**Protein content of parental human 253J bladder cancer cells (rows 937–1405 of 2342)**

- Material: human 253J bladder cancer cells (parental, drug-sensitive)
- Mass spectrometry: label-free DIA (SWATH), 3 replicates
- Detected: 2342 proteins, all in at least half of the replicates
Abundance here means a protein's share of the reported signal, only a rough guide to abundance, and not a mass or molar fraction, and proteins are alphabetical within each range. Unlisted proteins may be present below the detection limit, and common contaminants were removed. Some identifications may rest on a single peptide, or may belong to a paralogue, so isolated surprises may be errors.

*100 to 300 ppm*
AARSD1 (Alanyl-tRNA editing protein Aarsd1) [Q9BTE6]; AASDHPPT (L-aminoadipate-semialdehyde dehydrogenase-phosphopantetheinyl transferase) [Q9NRN7]; ABCD3 (ATP-binding cassette sub-family D member 3) [P28288]; ABCE1 (ATP-binding cassette sub-family E member 1) [P61221]; ABCF3 (ATP-binding cassette sub-family F member 3) [Q9NUQ8]; ACAA1 (3-ketoacyl-CoA thiolase, peroxisomal) [P09110]; ACBD3 (Golgi resident protein GCP60) [Q9H3P7]; ACLY (ATP-citrate synthase) [P53396]; ACO2 (Aconitate hydratase, mitochondrial) [Q99798]; ACOT13 (Acyl-coenzyme A thioesterase 13) [Q9NPJ3]; ACOT7 (Cytosolic acyl coenzyme A thioester hydrolase) [O00154]; ACOT9 (Acyl-coenzyme A thioesterase 9, mitochondrial) [Q9Y305]; ACSL4 (Long-chain-fatty-acid--CoA ligase 4) [O60488]; ACTBL2 (Beta-actin-like protein 2) [Q562R1]; ACTN1 (Alpha-actinin-1) [P12814]; ADAM10 (Disintegrin and metalloproteinase domain-containing protein 10) [O14672]; ADAM17 (Disintegrin and metalloproteinase domain-containing protein 17) [P78536]; AHSA1 (Activator of 90 kDa heat shock protein ATPase homolog 1) [O95433]; AIFM1 (Apoptosis-inducing factor 1, mitochondrial) [O95831]; AIMP1 (Aminoacyl tRNA synthase complex-interacting multifunctional protein 1) [Q12904]; AKR1A1 (Aldo-keto reductase family 1 member A1) [P14550]; AKR1B10 (Aldo-keto reductase family 1 member B10) [O60218]; ALDH1L1 (Cytosolic 10-formyltetrahydrofolate dehydrogenase) [O75891]; ALDH3A2 (Aldehyde dehydrogenase family 3 member A2) [P51648]; ALDH5A1 (Succinate-semialdehyde dehydrogenase, mitochondrial) [P51649]; ALDH9A1 (4-trimethylaminobutyraldehyde dehydrogenase) [P49189]; AMDHD2 (N-acetylglucosamine-6-phosphate deacetylase) [Q9Y303]; ANKMY2 (Ankyrin repeat and MYND domain-containing protein 2) [Q8IV38]; ANXA11 (Annexin A11) [P50995].
ANXA6 (Annexin A6) [P08133]; AP2M1 (AP-2 complex subunit mu) [Q96CW1]; AP2S1 (AP-2 complex subunit sigma) [P53680]; AP3B1 (AP-3 complex subunit beta-1) [O00203]; AP3S1 (AP-3 complex subunit sigma-1) [Q92572]; APEX1 (DNA repair nuclease/redox regulator APEX1) [P27695]; API5 (Apoptosis inhibitor 5) [Q9BZZ5]; APP (Amyloid-beta precursor protein) [P05067]; ARAP1 (Arf-GAP with Rho-GAP domain, ANK repeat and PH domain-containing protein 1) [Q96P48]; ARFGAP1 (ADP-ribosylation factor GTPase-activating protein 1) [Q8N6T3]; ARHGAP1 (Rho GTPase-activating protein 1) [Q07960]; ARHGAP17 (Rho GTPase-activating protein 17) [Q68EM7]; ARHGDIA (Rho GDP-dissociation inhibitor 1) [P52565]; ARL2 (ADP-ribosylation factor-like protein 2) [P36404]; ARPC1A (Actin-related protein 2/3 complex subunit 1A) [Q92747]; ARPC1B (Actin-related protein 2/3 complex subunit 1B) [O15143]; ARPC2 (Actin-related protein 2/3 complex subunit 2) [O15144]; ASPH (Aspartyl/asparaginyl beta-hydroxylase) [Q12797]; ATP2B4 (Plasma membrane calcium-transporting ATPase 4) [P23634]; ATP5PB (ATP synthase peripheral stalk subunit b, mitochondrial) [P24539]; ATP6V0D1 (V-type proton ATPase subunit d 1) [P61421]; ATP6V1A (V-type proton ATPase catalytic subunit A) [P38606]; ATXN10 (Ataxin-10) [Q9UBB4]; BASP1 (Brain acid soluble protein 1) [P80723]; BCCIP (BRCA2 and CDKN1A-interacting protein) [Q9P287]; BLVRB (Flavin reductase (NADPH)) [P30043]; BOP1 (Ribosome biogenesis protein BOP1) [Q14137]; BSG (Basigin) [P35613]; BUB3 (Mitotic checkpoint protein BUB3) [O43684].
BUD31 (Protein BUD31 homolog) [P41223]; BYSL (Bystin) [Q13895]; BZW2 (eIF5-mimic protein 1) [Q9Y6E2]; CAD (Multifunctional protein CAD) [P27708]; CANX (Calnexin) [P27824]; CAP1 (Adenylyl cyclase-associated protein 1) [Q01518]; CARM1 (Histone-arginine methyltransferase CARM1) [Q86X55]; CARMIL1 (F-actin-uncapping protein LRRC16A) [Q5VZK9]; CARS1 (Cysteine--tRNA ligase, cytoplasmic) [P49589]; CAST (Calpastatin) [P20810]; CAV1 (Caveolin-1) [Q03135]; CBX1 (Chromobox protein homolog 1) [P83916]; CCDC47 (PAT complex subunit CCDC47) [Q96A33]; CD2AP (CD2-associated protein) [Q9Y5K6]; CD59 (CD59 glycoprotein) [P13987]; CD74 (HLA class II histocompatibility antigen gamma chain) [P04233]; CDC73 (Parafibromin) [Q6P1J9]; CDH1 (Cadherin-1) [P12830]; CFL2 (Cofilin-2) [Q9Y281]; CHERP (Calcium homeostasis endoplasmic reticulum protein) [Q8IWX8]; CHMP2A (Charged multivesicular body protein 2a) [O43633]; CHMP6 (Charged multivesicular body protein 6) [Q96FZ7]; CIAO1 (Probable cytosolic iron-sulfur protein assembly protein CIAO1) [O76071]; CIAO2B (Cytosolic iron-sulfur assembly component 2B) [Q9Y3D0]; CLASP1 (CLIP-associating protein 1) [Q7Z460]; CLUH (Clustered mitochondria protein homolog) [O75153]; CMBL (Carboxymethylenebutenolidase homolog) [Q96DG6]; CMPK1 (UMP-CMP kinase) [P30085]; CNPY2 (Protein canopy homolog 2) [Q9Y2B0].
COL18A1 (Collagen alpha-1(XVIII) chain) [P39060]; COMT (Catechol O-methyltransferase) [P21964]; COPA (Coatomer subunit alpha) [P53621]; COPG1 (Coatomer subunit gamma-1) [Q9Y678]; COPZ1 (Coatomer subunit zeta-1) [P61923]; COQ8A (Atypical kinase COQ8A, mitochondrial) [Q8NI60]; COX17 (Cytochrome c oxidase copper chaperone) [Q14061]; CPD (Carboxypeptidase D) [O75976]; CPSF6 (Cleavage and polyadenylation specificity factor subunit 6) [Q16630]; CRKL (Crk-like protein) [P46109]; CSDE1 (Cold shock domain-containing protein E1) [O75534]; CST3 (Cystatin-C) [P01034]; CTNNB1 (Catenin beta-1) [P35222]; CTNND1 (Catenin delta-1) [O60716]; CTSA (Lysosomal protective protein) [P10619]; CTTN (Src substrate cortactin) [Q14247]; CYB5B (Cytochrome b5 type B) [O43169]; CYB5R3 (NADH-cytochrome b5 reductase 3) [P00387]; DAP3 (Small ribosomal subunit protein mS29) [P51398]; DBNL (Drebrin-like protein) [Q9UJU6]; DBR1 (Lariat debranching enzyme) [Q9UK59]; DCTN1 (Dynactin subunit 1) [Q14203]; DCTN6 (Dynactin subunit 6) [O00399]; DCTPP1 (dCTP pyrophosphatase 1) [Q9H773]; DCUN1D1 (DCN1-like protein 1) [Q96GG9]; DDAH1 (N(G),N(G)-dimethylarginine dimethylaminohydrolase 1) [O94760]; DDB1 (DNA damage-binding protein 1) [Q16531]; DDX1 (ATP-dependent RNA helicase DDX1) [Q92499]; DDX27 (Probable ATP-dependent RNA helicase DDX27) [Q96GQ7].
DDX39B (Spliceosome RNA helicase DDX39B) [Q13838]; DDX42 (ATP-dependent RNA helicase DDX42) [Q86XP3]; DEK (Protein DEK) [P35659]; DERA (Deoxyribose-phosphate aldolase) [Q9Y315]; DIABLO (Diablo IAP-binding mitochondrial protein) [Q9NR28]; DLG1 (Disks large homolog 1) [Q12959]; DNAJB12 (DnaJ homolog subfamily B member 12) [Q9NXW2]; DNAJC8 (DnaJ homolog subfamily C member 8) [O75937]; DNM1L (Dynamin-1-like protein) [O00429]; DPYSL2 (Dihydropyrimidinase-related protein 2) [Q16555]; DSG2 (Desmoglein-2) [Q14126]; DUSP23 (Dual specificity protein phosphatase 23) [Q9BVJ7]; DYNC1H1 (Cytoplasmic dynein 1 heavy chain 1) [Q14204]; DYNC1I2 (Cytoplasmic dynein 1 intermediate chain 2) [Q13409]; ECH1 (Delta(3,5)-Delta(2,4)-dienoyl-CoA isomerase, mitochondrial) [Q13011]; EDIL3 (EGF-like repeat and discoidin I-like domain-containing protein 3) [O43854]; EEA1 (Early endosome antigen 1) [Q15075]; EEF1A2 (Elongation factor 1-alpha 2) [Q05639]; EFTUD2 (116 kDa U5 small nuclear ribonucleoprotein component) [Q15029]; EHD1 (EH domain-containing protein 1) [Q9H4M9]; EIF2AK2 (Interferon-induced, double-stranded RNA-activated protein kinase) [P19525]; EIF2S1 (Eukaryotic translation initiation factor 2 subunit 1) [P05198]; EIF3E (Eukaryotic translation initiation factor 3 subunit E) [P60228]; EIF3L (Eukaryotic translation initiation factor 3 subunit L) [Q9Y262]; EIF5 (Eukaryotic translation initiation factor 5) [P55010]; EIF5B (Eukaryotic translation initiation factor 5B) [O60841]; EMC2 (ER membrane protein complex subunit 2) [Q15006]; EML4 (Echinoderm microtubule-associated protein-like 4) [Q9HC35]; EPB41L2 (Band 4.1-like protein 2) [O43491].
EPPK1 (Epiplakin) [P58107]; EPRS1 (Bifunctional glutamate/proline--tRNA ligase) [P07814]; ERAP1 (Endoplasmic reticulum aminopeptidase 1) [Q9NZ08]; ERAP2 (Endoplasmic reticulum aminopeptidase 2) [Q6P179]; ERBIN (Erbin) [Q96RT1]; ERP44 (Endoplasmic reticulum resident protein 44) [Q9BS26]; ESYT1 (Extended synaptotagmin-1) [Q9BSJ8]; ESYT2 (Extended synaptotagmin-2) [A0FGR8]; ETF1 (Eukaryotic peptide chain release factor subunit 1) [P62495]; ETFB (Electron transfer flavoprotein subunit beta) [P38117]; EXOC1 (Exocyst complex component 1) [Q9NV70]; EXOSC2 (Exosome complex component RRP4) [Q13868]; FAF1 (FAS-associated factor 1) [Q9UNN5]; FARSA (Phenylalanine--tRNA ligase alpha subunit) [Q9Y285]; FDX1 (Adrenodoxin, mitochondrial) [P10109]; FKBP8 (Peptidyl-prolyl cis-trans isomerase FKBP8) [Q14318]; FTSJ3 (pre-rRNA 2'-O-ribose RNA methyltransferase FTSJ3) [Q8IY81]; G3BP2 (Ras GTPase-activating protein-binding protein 2) [Q9UN86]; GARS1 (Glycine--tRNA ligase) [P41250]; GCN1 (Stalled ribosome sensor GCN1) [Q92616]; GDAP2 (Ganglioside-induced differentiation-associated protein 2) [Q9NXN4]; GFUS (GDP-L-fucose synthase) [Q13630]; GLB1 (Beta-galactosidase) [P16278]; GLIPR2 (Golgi-associated plant pathogenesis-related protein 1) [Q9H4G4]; GLYR1 (Cytokine-like nuclear factor N-PAC) [Q49A26]; GMPS (GMP synthase [glutamine-hydrolyzing]) [P49915]; GNA13 (Guanine nucleotide-binding protein subunit alpha-13) [Q14344]; GNAI3 (Guanine nucleotide-binding protein G(i) subunit alpha-3) [P08754]; GNAQ (Guanine nucleotide-binding protein G(q) subunit alpha) [P50148].
GNB1 (Guanine nucleotide-binding protein G(I)/G(S)/G(T) subunit beta-1) [P62873]; GNS (N-acetylglucosamine-6-sulfatase) [P15586]; GOLIM4 (Golgi integral membrane protein 4) [O00461]; GOLM1 (Golgi membrane protein 1) [Q8NBJ4]; GRHPR (Glyoxylate reductase/hydroxypyruvate reductase) [Q9UBQ7]; GRWD1 (Glutamate-rich WD repeat-containing protein 1) [Q9BQ67]; GSS (Glutathione synthetase) [P48637]; GTF2I (General transcription factor II-I) [P78347]; H2AC21 (Histone H2A type 2-B) [Q8IUE6]; HCFC1 (Host cell factor 1) [P51610]; HDGF (Hepatoma-derived growth factor) [P51858]; HEATR3 (HEAT repeat-containing protein 3) [Q7Z4Q2]; HGH1 (Protein HGH1 homolog) [Q9BTY7]; HGS (Hepatocyte growth factor-regulated tyrosine kinase substrate) [O14964]; HM13 (Signal peptide peptidase) [Q8TCT9]; HMGA1 (High mobility group protein HMG-I/HMG-Y) [P17096]; HMGB3 (High mobility group protein B3) [O15347]; HMOX2 (Heme oxygenase 2) [P30519]; HNRNPF (Heterogeneous nuclear ribonucleoprotein F) [P52597]; HNRNPH2 (Heterogeneous nuclear ribonucleoprotein H2) [P55795]; HNRNPR (Heterogeneous nuclear ribonucleoprotein R) [O43390]; HNRNPUL1 (Heterogeneous nuclear ribonucleoprotein U-like protein 1) [Q9BUJ2]; HNRNPUL2 (Heterogeneous nuclear ribonucleoprotein U-like protein 2) [Q1KMD3]; HSD17B4 (Peroxisomal multifunctional enzyme type 2) [P51659]; HSDL2 (Hydroxysteroid dehydrogenase-like protein 2) [Q6YN16]; HSPA14 (Heat shock 70 kDa protein 14) [Q0VDF9]; HSPA4L (Heat shock 70 kDa protein 4L) [O95757]; HYOU1 (Hypoxia up-regulated protein 1) [Q9Y4L1]; IARS1 (Isoleucine--tRNA ligase, cytoplasmic) [P41252].
IDE (Insulin-degrading enzyme) [P14735]; IFT27 (Intraflagellar transport protein 27 homolog) [Q9BW83]; IGBP1 (Immunoglobulin-binding protein 1) [P78318]; IKBIP (Inhibitor of nuclear factor kappa-B kinase-interacting protein) [Q70UQ0]; ISOC1 (Isochorismatase domain-containing protein 1) [Q96CN7]; KARS1 (Lysine--tRNA ligase) [Q15046]; KIF5B (Kinesin-1 heavy chain) [P33176]; KLC2 (Kinesin light chain 2) [Q9H0B6]; KPNA4 (Importin subunit alpha-3) [O00629]; KPNA6 (Importin subunit alpha-7) [O60684]; LACTB2 (Endoribonuclease LACTB2) [Q53H82]; LAMA3 (Laminin subunit alpha-3) [Q16787]; LAMTOR1 (Ragulator complex protein LAMTOR1) [Q6IAA8]; LANCL1 (Glutathione S-transferase LANCL1) [O43813]; LARP4B (La-related protein 4B) [Q92615]; LARP7 (La-related protein 7) [Q4G0J3]; LIPA (Lysosomal acid lipase/cholesteryl ester hydrolase) [P38571]; LMAN1 (Protein ERGIC-53) [P49257]; LMNB2 (Lamin-B2) [Q03252]; LNPEP (Leucyl-cystinyl aminopeptidase) [Q9UIQ6]; LSM1 (U6 snRNA-associated Sm-like protein LSm1) [O15116]; LSM8 (U6 snRNA-associated Sm-like protein LSm8) [O95777]; LYRM7 (Complex III assembly factor LYRM7) [Q5U5X0]; MACROH2A1 (Core histone macro-H2A.1) [O75367]; MAP1B (Microtubule-associated protein 1B) [P46821]; MAP2K1 (Dual specificity mitogen-activated protein kinase kinase 1) [Q02750]; MAP4K5 (Mitogen-activated protein kinase kinase kinase kinase 5) [Q9Y4K4]; MAPK1 (Mitogen-activated protein kinase 1) [P28482]; MAPRE3 (Microtubule-associated protein RP/EB family member 3) [Q9UPY8].
MARS1 (Methionine--tRNA ligase, cytoplasmic) [P56192]; MAVS (Mitochondrial antiviral-signaling protein) [Q7Z434]; MCM4 (DNA replication licensing factor MCM4) [P33991]; MCM6 (DNA replication licensing factor MCM6) [Q14566]; ME2 (NAD-dependent malic enzyme, mitochondrial) [P23368]; MEAK7 (MTOR-associated protein MEAK7) [Q6P9B6]; MED1 (Mediator of RNA polymerase II transcription subunit 1) [Q15648]; MICALL1 (MICAL-like protein 1) [Q8N3F8]; MIX23 (Protein MIX23) [Q4VC31]; MPP1 (55 kDa erythrocyte membrane protein) [Q00013]; MRFAP1 (MORF4 family-associated protein 1) [Q9Y605]; MRPL24 (Large ribosomal subunit protein uL24m) [Q96A35]; MRPL37 (Large ribosomal subunit protein mL37) [Q9BZE1]; MRPL47 (Large ribosomal subunit protein uL29m) [Q9HD33]; MSH2 (DNA mismatch repair protein Msh2) [P43246]; MTX1 (Metaxin-1) [Q13505]; MYO1B (Unconventional myosin-Ib) [O43795]; MYOF (Myoferlin) [Q9NZM1]; NAE1 (NEDD8-activating enzyme E1 regulatory subunit) [Q13564]; NAPA (Alpha-soluble NSF attachment protein) [P54920]; NASP (Nuclear autoantigenic sperm protein) [P49321]; NAT10 (RNA cytidine acetyltransferase) [Q9H0A0]; NCOA5 (Nuclear receptor coactivator 5) [Q9HCD5]; NCSTN (Nicastrin) [Q92542]; NDUFA6 (NADH dehydrogenase [ubiquinone] 1 alpha subcomplex subunit 6) [P56556]; NDUFA9 (NADH dehydrogenase [ubiquinone] 1 alpha subcomplex subunit 9, mitochondrial) [Q16795]; NDUFB9 (NADH dehydrogenase [ubiquinone] 1 beta subcomplex subunit 9) [Q9Y6M9]; NDUFS1 (NADH-ubiquinone oxidoreductase 75 kDa subunit, mitochondrial) [P28331]; NDUFS2 (NADH dehydrogenase [ubiquinone] iron-sulfur protein 2, mitochondrial) [O75306].
NECAP2 (Adaptin ear-binding coat-associated protein 2) [Q9NVZ3]; NEFL (Neurofilament light polypeptide) [P07196]; NHERF1 (Na(+)/H(+) exchange regulatory cofactor NHE-RF1) [O14745]; NHP2 (H/ACA ribonucleoprotein complex subunit 2) [Q9NX24]; NIT1 (Deaminated glutathione amidase) [Q86X76]; NLN (Neurolysin, mitochondrial) [Q9BYT8]; NME3 (Nucleoside diphosphate kinase 3) [Q13232]; NMI (N-myc-interactor) [Q13287]; NMT1 (Glycylpeptide N-tetradecanoyltransferase 1) [P30419]; NOP56 (Nucleolar protein 56) [O00567]; NPC1 (NPC intracellular cholesterol transporter 1) [O15118]; NPC2 (NPC intracellular cholesterol transporter 2) [P61916]; NPTN (Neuroplastin) [Q9Y639]; NRP1 (Neuropilin-1) [O14786]; NSF (Vesicle-fusing ATPase) [P46459]; NSFL1C (NSFL1 cofactor p47) [Q9UNZ2]; NSUN2 (RNA cytosine C(5)-methyltransferase NSUN2) [Q08J23]; NUBP2 (Cytosolic Fe-S cluster assembly factor NUBP2) [Q9Y5Y2]; NUCB1 (Nucleobindin-1) [Q02818]; NUDT16 (U8 snoRNA-decapping enzyme) [Q96DE0]; NUFIP2 (FMR1-interacting protein NUFIP2) [Q7Z417]; NUP35 (Nucleoporin NUP35) [Q8NFH5]; NUP37 (Nucleoporin Nup37) [Q8NFH4]; NUP43 (Nucleoporin Nup43) [Q8NFH3]; NUP50 (Nuclear pore complex protein Nup50) [Q9UKX7]; NUP98 (Nuclear pore complex protein Nup98-Nup96) [P52948]; OCIAD1 (OCIA domain-containing protein 1) [Q9NX40]; OTUD6B (Deubiquitinase OTUD6B) [Q8N6M0]; PAAF1 (Proteasomal ATPase-associated factor 1) [Q9BRP4].
PAIP1 (Polyadenylate-binding protein-interacting protein 1) [Q9H074]; PAPSS1 (Bifunctional 3'-phosphoadenosine 5'-phosphosulfate synthase 1) [O43252]; PARN (Poly(A)-specific ribonuclease PARN) [O95453]; PCYT1A (Choline-phosphate cytidylyltransferase A) [P49585]; PDCD11 (Protein RRP5 homolog) [Q14690]; PDCD6IP (Programmed cell death 6-interacting protein) [Q8WUM4]; PDLIM5 (PDZ and LIM domain protein 5) [Q96HC4]; PDLIM7 (PDZ and LIM domain protein 7) [Q9NR12]; PELP1 (Proline-, glutamic acid- and leucine-rich protein 1) [Q8IZL8]; PFKM (ATP-dependent 6-phosphofructokinase, muscle type) [P08237]; PGP (Glycerol-3-phosphate phosphatase) [A6NDG6]; PGRMC1 (Membrane-associated progesterone receptor component 1) [O00264]; PHAX (Phosphorylated adapter RNA export protein) [Q9H814]; PITPNB (Phosphatidylinositol transfer protein beta isoform) [P48739]; PLAA (Phospholipase A-2-activating protein) [Q9Y263]; PLOD1 (Procollagen-lysine,2-oxoglutarate 5-dioxygenase 1) [Q02809]; PLP2 (Proteolipid protein 2) [Q04941]; PML (Protein PML) [P29590]; PMVK (Phosphomevalonate kinase) [Q15126]; POLDIP3 (Polymerase delta-interacting protein 3) [Q9BY77]; POLR2H (DNA-directed RNA polymerases I, II, and III subunit RPABC3) [P52434]; PPAN (Suppressor of SWI4 1 homolog) [Q9NQ55]; PPID (Peptidyl-prolyl cis-trans isomerase D) [Q08752]; PPIH (Peptidyl-prolyl cis-trans isomerase H) [O43447]; PPIL3 (Peptidyl-prolyl cis-trans isomerase-like 3) [Q9H2H8]; PPM1F (Protein phosphatase 1F) [P49593]; PPM1G (Protein phosphatase 1G) [O15355]; PPP4C (Serine/threonine-protein phosphatase 4 catalytic subunit) [P60510]; PPT1 (Palmitoyl-protein thioesterase 1) [P50897].
PRKDC (DNA-dependent protein kinase catalytic subunit) [P78527]; PRMT1 (Protein arginine N-methyltransferase 1) [Q99873]; PRP4K (Serine/threonine-protein kinase PRP4 homolog) [Q13523]; PRPF19 (Pre-mRNA-processing factor 19) [Q9UMS4]; PRPF38A (Pre-mRNA-splicing factor 38A) [Q8NAV1]; PRPF8 (Pre-mRNA-processing-splicing factor 8) [Q6P2Q9]; PRPS1 (Ribose-phosphate pyrophosphokinase 1) [P60891]; PSMC1 (26S proteasome regulatory subunit 4) [P62191]; PSMC4 (26S proteasome regulatory subunit 6B) [P43686]; PSMD10 (26S proteasome non-ATPase regulatory subunit 10) [O75832]; PSMD11 (26S proteasome non-ATPase regulatory subunit 11) [O00231]; PSMD12 (26S proteasome non-ATPase regulatory subunit 12) [O00232]; PSMD4 (26S proteasome non-ATPase regulatory subunit 4) [P55036]; PSMD6 (26S proteasome non-ATPase regulatory subunit 6) [Q15008]; PSMD7 (26S proteasome non-ATPase regulatory subunit 7) [P51665]; PSPC1 (Paraspeckle component 1) [Q8WXF1]; PTCD3 (Small ribosomal subunit protein mS39) [Q96EY7]; PTGES2 (Prostaglandin E synthase 2) [Q9H7Z7]; PTPN1 (Tyrosine-protein phosphatase non-receptor type 1) [P18031]; PXDN (Peroxidasin homolog) [Q92626]; PYGB (Glycogen phosphorylase, brain form) [P11216]; PYGL (Glycogen phosphorylase, liver form) [P06737]; RAB14 (Ras-related protein Rab-14) [P61106]; RAB2A (Ras-related protein Rab-2A) [P61019]; RAB9A (Ras-related protein Rab-9A) [P51151]; RABIF (Guanine nucleotide exchange factor MSS4) [P47224]; RAD23B (UV excision repair protein RAD23 homolog B) [P54727]; RANBP3 (Ran-binding protein 3) [Q9H6Z4]; RANGAP1 (Ran GTPase-activating protein 1) [P46060].
RAP1GDS1 (Rap1 GTPase-GDP dissociation stimulator 1) [P52306]; RBBP7 (Histone-binding protein RBBP7) [Q16576]; RBM12B (RNA-binding protein 12B) [Q8IXT5]; RBM3 (RNA-binding protein 3) [P98179]; RBM39 (RNA-binding protein 39) [Q14498]; RBM42 (RNA-binding protein 42) [Q9BTD8]; RDX (Radixin) [P35241]; RFC4 (Replication factor C subunit 4) [P35249]; RFC5 (Replication factor C subunit 5) [P40937]; RHOB (Rho-related GTP-binding protein RhoB) [P62745]; RPA1 (Replication protein A 70 kDa DNA-binding subunit) [P27694]; RPF2 (Ribosome production factor 2 homolog) [Q9H7B2]; RPL13 (Large ribosomal subunit protein eL13) [P26373]; RPN2 (Dolichyl-diphosphooligosaccharide--protein glycosyltransferase subunit 2) [P04844]; RPS27A (Ubiquitin-ribosomal protein eS31 fusion protein) [P62979]; RRAS (Ras-related protein R-Ras) [P10301]; RRBP1 (Ribosome-binding protein 1) [Q9P2E9]; RRP9 (U3 small nucleolar RNA-interacting protein 2) [O43818]; RTCA (RNA 3'-terminal phosphate cyclase) [O00442]; S100A14 (Protein S100-A14) [Q9HCY8]; SAFB2 (Scaffold attachment factor B2) [Q14151]; SARS1 (Serine--tRNA ligase, cytoplasmic) [P49591]; SBDS (Ribosome maturation protein SBDS) [Q9Y3A5]; SCAMP1 (Secretory carrier-associated membrane protein 1) [O15126]; SCRN1 (Secernin-1) [Q12765]; SDF2L1 (Stromal cell-derived factor 2-like protein 1) [Q9HCN8]; SEC13 (Protein SEC13 homolog) [P55735]; SEC22B (Vesicle-trafficking protein SEC22b) [O75396]; SEC24A (Protein transport protein Sec24A) [O95486].
SEC31A (Protein transport protein Sec31A) [O94979]; SELENOH (Selenoprotein H) [Q8IZQ5]; SEPTIN9 (Septin-9) [Q9UHD8]; SF3B2 (Splicing factor 3B subunit 2) [Q13435]; SF3B3 (Splicing factor 3B subunit 3) [Q15393]; SGTA (Small glutamine-rich tetratricopeptide repeat-containing protein alpha) [O43765]; SH3GL1 (Endophilin-A2) [Q99961]; SH3GLB1 (Endophilin-B1) [Q9Y371]; SLC25A5 (ADP/ATP translocase 2) [P05141]; SLC4A1AP (Kanadaptin) [Q9BWU0]; SNRNP200 (U5 small nuclear ribonucleoprotein 200 kDa helicase) [O75643]; SNX17 (Sorting nexin-17) [Q15036]; SNX2 (Sorting nexin-2) [O60749]; SNX9 (Sorting nexin-9) [Q9Y5X1]; SON (Protein SON) [P18583]; SPINT1 (Kunitz-type protease inhibitor 1) [O43278]; SPTAN1 (Spectrin alpha chain, non-erythrocytic 1) [Q13813]; SPTBN1 (Spectrin beta chain, non-erythrocytic 1) [Q01082]; SQOR (Sulfide:quinone oxidoreductase, mitochondrial) [Q9Y6N5]; SRP54 (Signal recognition particle subunit SRP54) [P61011]; SRP68 (Signal recognition particle subunit SRP68) [Q9UHB9]; SRP72 (Signal recognition particle subunit SRP72) [O76094]; SRRM2 (Serine/arginine repetitive matrix protein 2) [Q9UQ35]; SRRT (Serrate RNA effector molecule homolog) [Q9BXP5]; SRSF11 (Serine/arginine-rich splicing factor 11) [Q05519]; SSB (Lupus La protein) [P05455]; SSR4 (Translocon-associated protein subunit delta) [P51571]; STAU1 (Double-stranded RNA-binding protein Staufen homolog 1) [O95793]; STOML2 (Stomatin-like protein 2, mitochondrial) [Q9UJZ1].
STRAP (Serine-threonine kinase receptor-associated protein) [Q9Y3F4]; STX10 (Syntaxin-10) [O60499]; STX6 (Syntaxin-6) [O43752]; STX7 (Syntaxin-7) [O15400]; SURF4 (Surfeit locus protein 4) [O15260]; TACC2 (Transforming acidic coiled-coil-containing protein 2) [O95359]; TARS1 (Threonine--tRNA ligase 1, cytoplasmic) [P26639]; TBK1 (Serine/threonine-protein kinase TBK1) [Q9UHD2]; TCERG1 (Transcription elongation regulator 1) [O14776]; TGFBI (Transforming growth factor-beta-induced protein ig-h3) [Q15582]; THRAP3 (Thyroid hormone receptor-associated protein 3) [Q9Y2W1]; THUMPD1 (THUMP domain-containing protein 1) [Q9NXG2]; TIGAR (Fructose-2,6-bisphosphatase TIGAR) [Q9NQ88]; TIMM8B (Mitochondrial import inner membrane translocase subunit Tim8 B) [Q9Y5J9]; TJP1 (Tight junction protein 1) [Q07157]; TM9SF4 (Transmembrane 9 superfamily member 4) [Q92544]; TMA16 (Translation machinery-associated protein 16) [Q96EY4]; TMEM214 (Transmembrane protein 214) [Q6NUQ4]; TNKS1BP1 (182 kDa tankyrase-1-binding protein) [Q9C0C2]; TOP2A (DNA topoisomerase 2-alpha) [P11388]; TPP1 (Tripeptidyl-peptidase 1) [O14773]; TPR (Nucleoprotein TPR) [P12270]; TRIP10 (Cdc42-interacting protein 4) [Q15642]; TRIP6 (Thyroid receptor-interacting protein 6) [Q15654]; TSFM (Elongation factor Ts, mitochondrial) [P43897]; TSR1 (Pre-rRNA-processing protein TSR1 homolog) [Q2NL82]; TST (Thiosulfate sulfurtransferase) [Q16762]; TTC1 (Tetratricopeptide repeat protein 1) [Q99614]; TTLL12 (Tubulin--tyrosine ligase-like protein 12) [Q14166].
TUBB2B (Tubulin beta-2B chain) [Q9BVA1]; TXN (Thioredoxin) [P10599]; TXN2 (Thioredoxin, mitochondrial) [Q99757]; TXNDC5 (Thioredoxin domain-containing protein 5) [Q8NBS9]; UAP1 (UDP-N-acetylhexosamine pyrophosphorylase) [Q16222]; UBA2 (SUMO-activating enzyme subunit 2) [Q9UBT2]; UBA6 (Ubiquitin-like modifier-activating enzyme 6) [A0AVT1]; UBE2K (Ubiquitin-conjugating enzyme E2 K) [P61086]; UBE2L6 (Ubiquitin/ISG15-conjugating enzyme E2 L6) [O14933]; UBE2T (Ubiquitin-conjugating enzyme E2 T) [Q9NPD8]; UBE3A (Ubiquitin-protein ligase E3A) [Q05086]; UBR4 (E3 ubiquitin-protein ligase UBR4) [Q5T4S7]; UCHL3 (Ubiquitin carboxyl-terminal hydrolase isozyme L3) [P15374]; UCK2 (Uridine-cytidine kinase 2) [Q9BZX2]; UFC1 (Ubiquitin-fold modifier-conjugating enzyme 1) [Q9Y3C8]; UGGT1 (UDP-glucose:glycoprotein glucosyltransferase 1) [Q9NYU2]; UGP2 (UTP--glucose-1-phosphate uridylyltransferase) [Q16851]; UHRF1 (E3 ubiquitin-protein ligase UHRF1) [Q96T88]; UQCRC1 (Cytochrome b-c1 complex subunit 1, mitochondrial) [P31930]; USO1 (General vesicular transport factor p115) [O60763]; USP10 (Ubiquitin carboxyl-terminal hydrolase 10) [Q14694]; USP5 (Ubiquitin carboxyl-terminal hydrolase 5) [P45974]; UTP14A (U3 small nucleolar RNA-associated protein 14 homolog A) [Q9BVJ6]; UTP18 (U3 small nucleolar RNA-associated protein 18 homolog) [Q9Y5J1]; WARS1 (Tryptophan--tRNA ligase, cytoplasmic) [P23381]; WBP11 (WW domain-binding protein 11) [Q9Y2W2]; WDR1 (WD repeat-containing protein 1) [O75083]; XPNPEP1 (Xaa-Pro aminopeptidase 1) [Q9NQW7]; XPOT (Exportin-T) [O43592].
YBX3 (Y-box-binding protein 3) [P16989]; YME1L1 (ATP-dependent zinc metalloprotease YME1L1) [Q96TA2]; ZC3H4 (Zinc finger CCCH domain-containing protein 4) [Q9UPT8]; ZC3HAV1 (Zinc finger CCCH-type antiviral protein 1) [Q7Z2W4]; ZNF428 (Zinc finger protein 428) [Q96B54].